Saccharomyces cerevisiae MAD1, Spindle assembly checkpoint component MAD1

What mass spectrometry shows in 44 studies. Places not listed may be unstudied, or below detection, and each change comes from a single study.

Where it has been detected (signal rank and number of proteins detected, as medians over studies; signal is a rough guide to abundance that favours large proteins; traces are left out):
* cultured cells [no. 1900 of 3700 (41 studies, middle half 1300 to 2300)]

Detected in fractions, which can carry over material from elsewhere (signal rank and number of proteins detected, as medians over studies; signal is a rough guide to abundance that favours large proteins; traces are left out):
* cultured cells, chromatin [no. 970 of 4600 (1 study)]

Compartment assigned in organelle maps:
* nucleus [yeast cells]

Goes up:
* Saccharomyces cerevisiae cells | 37 °C for 60 min vs 25 °C, Hsf1-depleted Msn2/4-deleted cells | quantified only in Mutant pellet 37C (n=3)

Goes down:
* chromatin fraction of alpha-factor G1-arrested Saccharomyces cerevisiae cells | Zeocin vs untreated, in wild-type cells | 1.5x (n=3)

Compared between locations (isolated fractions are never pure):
* Saccharomyces cerevisiae cells expressing Elo3 bait grown in SCD complete medium | Elo3-isolated ER membranes vs whole cell lysate | 1.7x lower (n=3)
* Saccharomyces cerevisiae cells expressing Rtn1 bait grown in SCD complete medium | Rtn1-isolated ER membranes vs whole cell lysate | 1.5x lower (n=3)

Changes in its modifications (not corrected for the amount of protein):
* T498 phosphorylation (P40957): Saccharomyces cerevisiae wild-type cells grown in synthetic dextrose complete medium | nitrogen starvation vs exponential growth, wild type | 1.9x lower (n=6)